**CYP76C7 Cytochrome P450 monooxygenase-like protein in Arabidopsis thaliana**

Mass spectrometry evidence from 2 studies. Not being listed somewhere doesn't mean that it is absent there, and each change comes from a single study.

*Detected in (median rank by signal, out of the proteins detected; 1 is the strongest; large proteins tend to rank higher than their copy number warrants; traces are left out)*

- seed | no. 2400 of 7800 (1 study)

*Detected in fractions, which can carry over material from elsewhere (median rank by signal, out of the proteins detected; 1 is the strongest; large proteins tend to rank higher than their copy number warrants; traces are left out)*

- seed, polysomes | no. 1600 of 5300 (1 study)
- seed, monosomes | no. 1900 of 6300 (1 study)

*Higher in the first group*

- seeds of Arabidopsis thaliana accession Cvi-0 vs seeds of Arabidopsis thaliana accession Col-0; Cvi-0 vs Col-0, imbibed seeds, polysomal fraction: 5.2-fold (n=3)

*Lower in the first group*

- seeds of Arabidopsis thaliana accession Col-0; imbibed (48 h) vs freshly harvested seeds, polysomal fraction: 9-fold (n=3)